**SAPK8 Serine/threonine-protein kinase SAPK8, Oryza sativa**

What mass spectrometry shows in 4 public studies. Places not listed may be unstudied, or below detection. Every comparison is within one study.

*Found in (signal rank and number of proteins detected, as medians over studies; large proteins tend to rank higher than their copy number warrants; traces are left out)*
• leaf  #1900 of 6800 (4 studies, 1800 to 1900)
• seed  #3000 of 6000 (1 study)

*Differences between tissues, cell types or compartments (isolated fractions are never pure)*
• seed vs leaf — Oryza sativa — 2.2-fold lower (n=3)